Bos taurus PPP2R5A Serine/threonine-protein phosphatase 2A 56 kDa regulatory subunit

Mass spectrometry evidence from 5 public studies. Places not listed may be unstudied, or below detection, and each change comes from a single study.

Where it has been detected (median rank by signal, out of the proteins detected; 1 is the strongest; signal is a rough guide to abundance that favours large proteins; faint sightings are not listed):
* submandibular gland — rank 840 of 3100 (1 study)
* granulosa cells — rank 1200 of 4100 (1 study)
* sperm — rank 990 of 2500 (1 study)
* myoblasts — rank 1900 of 4800 (1 study)
* kidney — rank 2400 of 5200 (1 study)